## Canis lupus Heterogeneous nuclear ribonucleoprotein U (HNRNPU)

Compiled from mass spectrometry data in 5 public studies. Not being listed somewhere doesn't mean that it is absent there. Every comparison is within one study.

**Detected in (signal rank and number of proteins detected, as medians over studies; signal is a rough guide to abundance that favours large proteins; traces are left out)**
- endothelial colony-forming cells: no. 160 of 7200 (1 study)
- MDCK cells (Canis lupus familiaris with Influenza A virus): no. 160 of 1300 (1 study)
- SI-6 cells (Canis lupus familiaris with Influenza A virus): no. 170 of 1300 (1 study)
- mammary tumor: no. 280 of 2000 (1 study)

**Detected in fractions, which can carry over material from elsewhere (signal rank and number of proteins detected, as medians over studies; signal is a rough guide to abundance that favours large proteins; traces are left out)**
- dog uterine stromal cells, extracellular vesicles: no. 120 of 2200 (1 study)
- jejunum, mucus: no. 260 of 3500 (1 study)
- ileum, mucus: no. 340 of 3100 (1 study)
- duodenum, mucus: no. 370 of 3300 (1 study)
- distal colon, mucus: no. 400 of 3600 (1 study)
- proximal colon, mucus: no. 500 of 3200 (1 study)
- cecum, mucus: no. 690 of 2700 (1 study)